# TG 18:2_18:2_20:1

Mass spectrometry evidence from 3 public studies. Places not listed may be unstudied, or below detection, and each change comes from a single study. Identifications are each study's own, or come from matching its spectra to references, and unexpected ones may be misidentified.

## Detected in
- blood plasma (Homo sapiens) [1 study]
- blood serum (Mus musculus) [1 study]
- blood serum (Mus musculus with Toxoplasma gondii) [1 study]

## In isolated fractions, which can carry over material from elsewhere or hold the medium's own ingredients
- blood plasma, lipoprotein fractions (Mus musculus) [1 study]

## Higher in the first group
- diabetic kidney disease vs healthy control — blood plasma of adult human donors — 1.7x (n=15)